Title: putative DNA replication licensing factor MCM5 (TGGT1_243920) in Toxoplasma gondii

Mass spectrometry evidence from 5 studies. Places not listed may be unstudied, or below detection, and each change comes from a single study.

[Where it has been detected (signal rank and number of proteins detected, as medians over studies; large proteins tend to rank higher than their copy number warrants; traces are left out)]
- tachyzoites	#550 of 4400 (3 studies, 230 to 970)
- cultured cells	#1200 of 2600 (1 study)

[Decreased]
- iron depletion (deferoxamine) vs control — Toxoplasma gondii GT1 tachyzoites purified from infected human foreskin fibroblast cultures — 2.1-fold (n=3)

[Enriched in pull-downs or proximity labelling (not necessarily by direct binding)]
- MyoL-Ty pull-down vs control pull-down — anti-Ty immunoprecipitations from soluble lysate of Toxoplasma gondii tachyzoites — 2.5-fold (n=3)